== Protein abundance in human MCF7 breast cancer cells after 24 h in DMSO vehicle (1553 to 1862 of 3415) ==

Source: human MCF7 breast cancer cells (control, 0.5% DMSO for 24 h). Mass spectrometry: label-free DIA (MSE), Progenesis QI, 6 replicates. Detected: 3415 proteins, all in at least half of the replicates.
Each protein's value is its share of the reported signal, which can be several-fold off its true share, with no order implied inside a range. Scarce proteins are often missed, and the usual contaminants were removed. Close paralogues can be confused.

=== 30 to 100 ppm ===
  ABCC11
  ABCF3
  ABHD14B
  ACAT2
  ACOT9
  ADAM9
  ADNP2
  AGBL2
  AGBL5
  AK9
  AKAP1
  AKT1
  ALDH1L1
  ALDH6A1
  ALG13
  ALG2
  ALPL
  ANAPC1
  ANKRD18A
  ANKRD31
  AP3D1
  APC
  APPL1
  ARAP1
  ARFGAP2
  ARHGAP23
  ARL9
  ASNS
  ASS1
  ASTE1
  ATAD5
  ATG4D
  ATM
  ATP13A1
  ATP2A1
  ATP2A2
  ATP6AP2
  BICD2
  BMS1
  BRD9
  BRIX1
  BRWD3
  BSG
  BUB3
  C11orf91
  CABP1
  CACNA2D1
  CCDC180
  CCDC33
  CCDC88B
  CDC40
  CDC42BPB
  CDH5
  CDH7
  CDH8
  CDH9
  CDK11B/CDK11A
  CEP152
  CFTR
  CHD2
  CHLSN
  CLP1
  CLPB
  CLPTM1
  CNTNAP4
  COL28A1
  COL4A6
  COPS5
  CORO1A
  COX6C
  CPSF7
  CRIM1
  CSK
  CTNNA3
  CTR9
  CUX1
  CUX2
  CYFIP1
  CYP4F12
  DAAM2
  DENND2B
  DERL1
  DGKD
  DHRS7
  DIS3
  DISC1
  DLAT
  DLG5
  DMBT1
  DNA2
  DNAH17
  DNAJB4
  DNPH1
  DOCK7
  EFCAB6
  EGFR
  EIF2AK2
  EIF2S1
  ELAPOR2
  EMC3
  EPHA2
  EPHA4
  ESPL1
  ESRP2
  EVC
  EVI5L
  F11R
  FAM98B
  FARSB
  FAT2
  FCHSD1
  FKBP2
  FKBP9
  FRMPD1
  G2E3
  G3BP2
  GALE
  GALNT10
  GALNT7
  GATA3
  GNG10
  GPALPP1
  GPT2
  GRID1
  HAUS4
  HAUS5
  HBS1L
  HID1
  HK2
  HKDC1
  HOXD3/HOXA3/HOXB3
  IFT81
  IGF1R
  IL1RAPL1
  IMPDH1
  ING3
  INPP4B
  INSR
  INTS9
  IPO9
  IVD
  KDM1A
  KDM4C
  KIAA0825
  KIF21A
  KIF27
  KIN
  KIT
  KPNA1
  LAMB1
  LCP1
  LDB3
  LGALS1
  LIG3
  LMCD1
  LOXL3
  LRP5
  LRRFIP1
  LTBP1
  MAGED2
  MAN2B1
  MAP3K13
  MARCKS
  MGA
  MICAL1
  MOV10L1
  MRPL19
  MRPS35
  MSN
  MTCL2
  MVP
  MYH11
  MYH6
  N4BP2L2
  NAGLU
  NAP1L4
  NDEL1
  NDUFA11
  NDUFV1
  NEDD4L
  NEDD8
  NES
  NOP9
  NUCB2
  NUDT13
  NUDT21
  NUFIP2
  NUP210L
  NUP62
  NUP88
  NUP98
  OGA
  OGFOD1
  OS9
  OSBPL11
  OSBPL2
  OSMR
  P3H2
  PALLD
  PAPSS1
  PBRM1
  PCDH9
  PCLO
  PCYOX1
  PDCD10
  PDCD5
  PDCL3
  PHF5A
  PI4KA
  PICALM
  PIP4K2C
  PLCG2
  PNPO
  POGZ
  POLR2C
  POLRMT
  PPID
  PPIP5K1
  PPOX
  PPP2R5D
  PPP4R3A
  PRKAG1
  PRKAR2A
  PRKRA
  PRPH
  PTBP3
  PTMS
  PTPN4
  QRICH2
  RAB6D/RAB6C
  RABEP1
  RABGAP1
  RAPGEF2
  RARS2
  RECQL5
  RHBDD2
  RIPK1
  RIPOR1
  RIPOR2
  RMDN1
  SART1
  SAXO5
  SCN2A
  SCRN1
  SDSL
  SEC24B
  SENP2
  SF3B4
  SGPL1
  SIPA1L1
  SLC35E1
  SLC6A14
  SLIT2
  SLMAP
  SMAP
  SMARCA2
  SMARCC2
  SMCHD1
  SNRNP70
  SNX5
  SPIRE2
  SPTLC2
  SREK1
  STRN
  STXBP2
  SUGT1
  SUPT5H
  SYNJ2BP
  TAF2
  TCEA1
  THBS1
  THBS2
  TIMM23
  TLN2
  TM7SF2
  TM9SF4
  TMED2
  TMEM87A
  TNPO2
  TOM1L2
  TPP2
  TRAF3
  TRIO
  TRIP12
  TRIP6
  TSG101
  TTBK1
  TXNL1
  UBE3A
  UBE4A
  UBR4
  USH1C
  USP11
  USP14
  VWA3A
  WDR11
  XPNPEP1
  XPNPEP3
  XPO5
  YKT6
  ZCCHC12
  ZFYVE9
  ZMYM3
  ZNF223
  ZNF516
  ZNF568
  ZNF674
  ZNF799
  ZNF829
  ZYX